== Effect of MMS on proteins co-purifying with Mcm4-GFP in Saccharomyces cerevisiae ==

Mcm4 belongs to the MCM2-7 ring, the motor of the replicative helicase. GFP-tagged Mcm4 was pulled down with GFP-binding beads from yeast cells either left untreated or exposed for 2 hours to 0.025% methyl methanesulfonate (MMS), a DNA-alkylating agent that causes replication stress. Differences between these pull-downs can reflect changes in binding to the MCM complex or changes in how much of a protein the cells make.

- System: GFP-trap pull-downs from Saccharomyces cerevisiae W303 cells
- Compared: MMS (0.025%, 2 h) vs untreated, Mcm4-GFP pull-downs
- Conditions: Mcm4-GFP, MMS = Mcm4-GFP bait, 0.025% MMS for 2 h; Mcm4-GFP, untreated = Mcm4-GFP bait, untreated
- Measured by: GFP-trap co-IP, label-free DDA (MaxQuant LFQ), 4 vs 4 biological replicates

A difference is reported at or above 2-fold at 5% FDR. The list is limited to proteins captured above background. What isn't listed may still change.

Of 1757 proteins tested, 12 were higher and 1 lower in “Mcm4-GFP, MMS” than in “Mcm4-GFP, untreated”.

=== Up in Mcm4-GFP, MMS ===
- YHB1 (Flavohemoprotein); 9.2-fold
- MET5 (Sulfite reductase [NADPH] subunit beta); 6.1-fold
- HSP42 (Heat shock protein 42); 5.3-fold
- MGE1 (GrpE protein homolog, mitochondrial); 3.5-fold
- COQ1 (Hexaprenyl pyrophosphate synthase, mitochondrial); 3.1-fold
- ECM29 (Proteasome component ECM29); 2.5-fold
- CDC123 (Translation initiation factor eIF2 assembly protein); 2.5-fold
- CDC10 (Cell division control protein 10); 2.4-fold
- IDH1 (Isocitrate dehydrogenase [NAD] subunit 1, mitochondrial); 2.3-fold
- SMF3 (Iron transporter SMF3); 2.2-fold
- YGR250C (Uncharacterized RNA-binding protein YGR250C); 2.2-fold
- GPN3 (GPN-loop GTPase 3); 2.1-fold

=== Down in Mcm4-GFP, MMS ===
- STT4 (Phosphatidylinositol 4-kinase STT4); 2.9-fold

Several of the proteins that rise with MMS are stress-responsive, including the flavohemoglobin YHB1, the small heat shock protein HSP42 and the sulfite reductase subunit MET5, so their increase may follow induced expression rather than stronger association with MCM. The phosphatidylinositol 4-kinase STT4 falls.